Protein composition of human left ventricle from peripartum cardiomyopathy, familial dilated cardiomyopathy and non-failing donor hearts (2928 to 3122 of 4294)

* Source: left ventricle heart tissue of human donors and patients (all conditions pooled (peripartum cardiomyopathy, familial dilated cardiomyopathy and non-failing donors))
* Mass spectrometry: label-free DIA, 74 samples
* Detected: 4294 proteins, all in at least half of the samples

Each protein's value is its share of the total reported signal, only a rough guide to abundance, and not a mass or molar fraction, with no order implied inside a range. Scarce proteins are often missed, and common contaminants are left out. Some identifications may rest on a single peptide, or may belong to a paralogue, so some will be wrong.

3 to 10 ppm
* ABCB10 – ATP-binding cassette sub-family B member 10, mitochondrial
* ABCB8 – Mitochondrial potassium channel ATP-binding subunit
* ABCD3 – ATP-binding cassette sub-family D member 3
* ABCF3 – ATP-binding cassette sub-family F member 3
* ABLIM3 – Actin-binding LIM protein 3
* ABRA – Actin-binding Rho-activating protein
* ACSF3 – Malonate--CoA ligase ACSF3, mitochondrial
* ADAMTSL4 – ADAMTS-like protein 4
* ADSS2 – Adenylosuccinate synthetase isozyme 2
* AFG1L – AFG1-like ATPase
* AGFG1 – Arf-GAP domain and FG repeat-containing protein 1
* ALDOB/ALDOC – Fructose-bisphosphate aldolase B
* ARL1 – ADP-ribosylation factor-like protein 1
* AS3MT – Arsenite methyltransferase
* ATP6V1F – V-type proton ATPase subunit F
* ATP6V1H – V-type proton ATPase subunit H
* BCO2 – Carotenoid-cleaving dioxygenase, mitochondrial
* BID – BH3-interacting domain death agonist
* BNIP2 – BCL2/adenovirus E1B 19 kDa protein-interacting protein 2
* C1orf198 – Uncharacterized protein C1orf198
* CAB39L – Calcium-binding protein 39-like
* CBX5 – Chromobox protein homolog 5
* CCAR2 – Cell cycle and apoptosis regulator protein 2
* CCDC47 – PAT complex subunit CCDC47
* CCDC51 – Mitochondrial potassium channel
* CCDC9B – Coiled-coil domain-containing protein 9B
* CD2AP – CD2-associated protein
* CD68 – Macrosialin
* CEBPZOS – Protein CEBPZOS
* CFHR1/CFHR5 – Complement factor H-related protein 1
* CLCC1 – Chloride channel CLIC-like protein 1
* COMMD6 – COMM domain-containing protein 6
* COQ10B – Coenzyme Q-binding protein COQ10 homolog B, mitochondrial
* COX14 – Cytochrome c oxidase assembly protein COX14
* CPB2 – Carboxypeptidase B2
* CPN2 – Carboxypeptidase N subunit 2
* CPSF1 – Cleavage and polyadenylation specificity factor subunit 1
* CTSA – Lysosomal protective protein
* DAPK3 – Death-associated protein kinase 3
* DCUN1D1 – DCN1-like protein 1
* DCUN1D5 – DCN1-like protein 5
* DDO – D-aspartate oxidase
* DDX46 – Probable ATP-dependent RNA helicase DDX46
* DFFA – DNA fragmentation factor subunit alpha
* DHODH – Dihydroorotate dehydrogenase (quinone), mitochondrial
* DHRS7B – Dehydrogenase/reductase SDR family member 7B
* DNAJC19 – Mitochondrial import inner membrane translocase subunit TIM14
* DNAJC3 – DnaJ homolog subfamily C member 3
* EEFSEC – Selenocysteine-specific elongation factor
* EFTUD2 – 116 kDa U5 small nuclear ribonucleoprotein component
* EGLN1 – Egl nine homolog 1
* EIF1 – Eukaryotic translation initiation factor 1
* EMC2 – ER membrane protein complex subunit 2
* EPB41 – Protein 4.1
* ERI3 – ERI1 exoribonuclease 3
* FAM114A1 – Protein NOXP20
* FETUB – Fetuin-B
* FGF14 – Fibroblast growth factor 14
* FKBP10 – Peptidyl-prolyl cis-trans isomerase FKBP10
* GATC – Glutamyl-tRNA(Gln) amidotransferase subunit C, mitochondrial
* GFPT1 – Glutamine--fructose-6-phosphate aminotransferase [isomerizing] 1
* GIMAP1 – GTPase IMAP family member 1
* GK – Glycerol kinase
* GMDS – GDP-mannose 4,6 dehydratase
* GNAO1 – Guanine nucleotide-binding protein G(o) subunit alpha
* GRK7 – Rhodopsin kinase GRK7
* GSTT2/GSTT2B – Glutathione S-transferase theta-2
* HAPLN1 – Hyaluronan and proteoglycan link protein 1
* HMGN4 – High mobility group nucleosome-binding domain-containing protein 4
* HTATSF1 – 17S U2 SnRNP complex component HTATSF1
* IGF2R – Cation-independent mannose-6-phosphate receptor
* IGFBP5 – Insulin-like growth factor-binding protein 5
* IGHD – Immunoglobulin heavy constant delta
* IGKV1-16 – Immunoglobulin kappa variable 1-16
* IGLV1-44/IGLV1-47 – Immunoglobulin lambda variable 1-44
* IGLV8-61 – Immunoglobulin lambda variable 8-61
* INPP1 – Inositol polyphosphate 1-phosphatase
* ISLR – Immunoglobulin superfamily containing leucine-rich repeat protein
* LARP1 – La-related protein 1
* LMNB1 – Lamin-B1
* LRRC57 – Leucine-rich repeat-containing protein 57
* LSM2 – U6 snRNA-associated Sm-like protein LSm2
* LSM8 – U6 snRNA-associated Sm-like protein LSm8
* MAGED2 – Melanoma-associated antigen D2
* MCRIP1 – Mapk-regulated corepressor-interacting protein 1
* MESD – LRP chaperone MESD
* METTL26 – Methyltransferase-like 26
* Mgu – Uroporphyrinogen-III synthase
* MMAA – Methylmalonic aciduria type A protein, mitochondrial
* MNDA – Myeloid cell nuclear differentiation antigen
* MRPL3 – Large ribosomal subunit protein uL3m
* MRPL53 – Large ribosomal subunit protein mL53
* MRPL9 – Large ribosomal subunit protein bL9m
* MRPS11 – Small ribosomal subunit protein uS11m
* MRPS18A – Large ribosomal subunit protein mL66
* MRPS18C – Small ribosomal subunit protein bS18m
* MT-CO1 – Cytochrome c oxidase subunit 1
* MYCBP – c-Myc-binding protein
* NAA15 – N-alpha-acetyltransferase 15, NatA auxiliary subunit
* NCKAP1 – Nck-associated protein 1
* NDUFAF8 – NADH dehydrogenase [ubiquinone] 1 alpha subcomplex assembly factor 8
* NEK9 – Serine/threonine-protein kinase Nek9
* NMT1 – Glycylpeptide N-tetradecanoyltransferase 1
* NOMO1 – BOS complex subunit NOMO1
* NT5C1A – Cytosolic 5'-nucleotidase 1A
* NUMA1 – Nuclear mitotic apparatus protein 1
* OAT – Ornithine aminotransferase, mitochondrial
* OCEL1 – Occludin/ELL domain-containing protein 1
* OLFML1 – Olfactomedin-like protein 1
* OSTF1 – Osteoclast-stimulating factor 1
* OTUD6B – Deubiquitinase OTUD6B
* OVCA2 – Esterase OVCA2
* PCDH7 – Protocadherin-7
* PFAS – Phosphoribosylformylglycinamidine synthase
* PHKG1 – Phosphorylase b kinase gamma catalytic chain, skeletal muscle/heart isoform
* PHYH – Phytanoyl-CoA dioxygenase, peroxisomal
* PLS1 – Plastin-1
* PLTP – Phospholipid transfer protein
* PLXDC2 – Plexin domain-containing protein 2
* PMM2 – Phosphomannomutase 2
* PON2 – Serum paraoxonase/arylesterase 2
* PPP2R5E – Serine/threonine-protein phosphatase 2A 56 kDa regulatory subunit epsilon isoform
* PPP3CB/PPP3CA – Serine/threonine-protein phosphatase 2B catalytic subunit beta isoform
* PPP6R3 – Serine/threonine-protein phosphatase 6 regulatory subunit 3
* PRMT1 – Protein arginine N-methyltransferase 1
* PRPH – Peripherin
* PRPSAP1 – Phosphoribosyl pyrophosphate synthase-associated protein 1
* PRPSAP2 – Phosphoribosyl pyrophosphate synthase-associated protein 2
* PSPC1 – Paraspeckle component 1
* PURB – Transcriptional regulator protein Pur-beta
* PYCARD – Apoptosis-associated speck-like protein containing a CARD
* Q6ZSR9 – Uncharacterized protein FLJ45252
* QPRT – Nicotinate-nucleotide pyrophosphorylase [carboxylating]
* RAB23 – Ras-related protein Rab-23
* RAP2B – Ras-related protein Rap-2b
* RBBP7 – Histone-binding protein RBBP7
* RCN2 – Reticulocalbin-2
* RELA – Transcription factor p65
* RNF114 – E3 ubiquitin-protein ligase RNF114
* RPL3 – Large ribosomal subunit protein uL3
* RPRD1B – Regulation of nuclear pre-mRNA domain-containing protein 1B
* RRAGC – Ras-related GTP-binding protein C
* RWDD1 – RWD domain-containing protein 1
* SCAMP2 – Secretory carrier-associated membrane protein 2
* SDSL – Serine dehydratase-like
* SEPHS1 – Selenide, water dikinase 1
* SERPINA7 – Thyroxine-binding globulin
* SERPINB8/SERPINB9 – Serpin B8
* SERPINE2 – Glia-derived nexin
* SF3B1 – Splicing factor 3B subunit 1
* SHC1 – SHC-transforming protein 1
* SIRT2 – NAD-dependent protein deacetylase sirtuin-2
* SKIC2 – Superkiller complex protein 2
* SLC4A3 – Anion exchange protein 3
* SMAD3 – Mothers against decapentaplegic homolog 3
* SMYD5 – Protein-lysine N-trimethyltransferase SMYD5
* SORT1 – Sortilin
* SPAG7 – Sperm-associated antigen 7
* SPAG9 – C-Jun-amino-terminal kinase-interacting protein 4
* SPCS3 – Signal peptidase complex subunit 3
* SPECC1 – Cytospin-B
* SRA1 – Steroid receptor RNA activator 1
* SRP54 – Signal recognition particle subunit SRP54
* SRSF9 – Serine/arginine-rich splicing factor 9
* STAM2/STAM – Signal transducing adapter molecule 2
* STK10/SLK – Serine/threonine-protein kinase 10
* STXBP1 – Syntaxin-binding protein 1
* SYNE1 – Nesprin-1
* SYPL2 – Synaptophysin-like protein 2
* TES – Testin
* TESC – Calcineurin B homologous protein 3
* TIGAR – Fructose-2,6-bisphosphatase TIGAR
* TK2 – Thymidine kinase 2, mitochondrial
* TMEM167A – Protein kish-A
* TMEM177 – Transmembrane protein 177
* TMEM223 – Transmembrane protein 223
* TMEM245 – Transmembrane protein 245
* TMX2 – Thioredoxin-related transmembrane protein 2
* TNS3 – Tensin-3
* TOMM6 – Mitochondrial import receptor subunit TOM6 homolog
* TPD52L1 – Tumor protein D53
* TRIM21 – E3 ubiquitin-protein ligase TRIM21
* TRIOBP – TRIO and F-actin-binding protein
* TSC22D1 – TSC22 domain family protein 1
* TUBB2B – Tubulin beta-2B chain
* UAP1L1 – UDP-N-acetylhexosamine pyrophosphorylase-like protein 1
* UBA5 – Ubiquitin-like modifier-activating enzyme 5
* UBTF – Nucleolar transcription factor 1
* UQCC1 – Ubiquinol-cytochrome c reductase complex assembly factor 1
* VPS26C – Vacuolar protein sorting-associated protein 26C
* WASL – Actin nucleation-promoting factor WASL
* WDR13 – WD repeat-containing protein 13
* WNK1/WNK2 – Serine/threonine-protein kinase WNK1
* ZC3H15 – Zinc finger CCCH domain-containing protein 15
* ZNRD2 – Protein ZNRD2